# Gallus gallus ERO1A (Uncharacterized protein)

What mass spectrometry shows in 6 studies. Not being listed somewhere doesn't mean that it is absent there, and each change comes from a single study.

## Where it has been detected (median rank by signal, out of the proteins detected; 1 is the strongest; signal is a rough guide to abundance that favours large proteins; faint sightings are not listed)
• bursa of Fabricius (Gallus gallus with Reticuloendotheliosis virus); no. 530 of 5600 (1 study)
• DT40 cells; no. 1500 of 4100 (1 study)
• embryonic fibroblasts; no. 1200 of 2300 (1 study)
• midbrain; no. 2500 of 5800 (1 study)
• chondrogenic micromass culture; no. 3100 of 5900 (1 study)

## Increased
• day 15 vs day 1 of chondrogenic culture [chondrogenic micromass cultures from chicken embryonic limb bud chondroprogenitor cells]: 7.3-fold (n=3)
• day 6 vs day 1 of chondrogenic culture [chondrogenic micromass cultures from chicken embryonic limb bud chondroprogenitor cells]: 2.3-fold (n=3)

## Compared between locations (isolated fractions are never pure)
• migrasomes (collagen) vs cell body [Gallus gallus embryo cells]: 1.6-fold higher (n=3)